LOC101249193 Malic enzyme, Solanum lycopersicum

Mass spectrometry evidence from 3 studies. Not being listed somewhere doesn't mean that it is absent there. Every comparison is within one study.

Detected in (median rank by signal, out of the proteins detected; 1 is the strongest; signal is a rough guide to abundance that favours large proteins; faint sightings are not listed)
stamen  no. 61 of 2100 (1 study)
leaf  no. 740 of 2100 (1 study)

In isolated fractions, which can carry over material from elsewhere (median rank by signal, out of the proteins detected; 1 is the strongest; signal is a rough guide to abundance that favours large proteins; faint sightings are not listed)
phloem exudate  no. 380 of 1900 (1 study)